Title: At5g15640 – Mitochondrial substrate carrier family protein, Arabidopsis thaliana

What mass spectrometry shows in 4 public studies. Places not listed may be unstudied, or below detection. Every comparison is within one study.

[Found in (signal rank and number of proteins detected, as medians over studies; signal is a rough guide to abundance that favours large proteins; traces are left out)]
• whole plant	#3200 of 10000 (1 study)
• seed	#5200 of 7800 (1 study)

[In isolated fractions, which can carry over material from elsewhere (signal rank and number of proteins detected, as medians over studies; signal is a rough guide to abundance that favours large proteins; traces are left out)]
• root, plasma membrane	#840 of 4800 (1 study)

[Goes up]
• 48 h white light vs 0 h (etiolated), in whole seedlings of Arabidopsis thaliana Col-0 grown 3 days in the dark: 1.9-fold (n=3)
• 72 h white light vs 0 h (etiolated), in whole seedlings of Arabidopsis thaliana Col-0 grown 3 days in the dark: 2.4-fold (n=3)
• 96 h white light vs 0 h (etiolated), in whole seedlings of Arabidopsis thaliana Col-0 grown 3 days in the dark: 2.7-fold (n=3)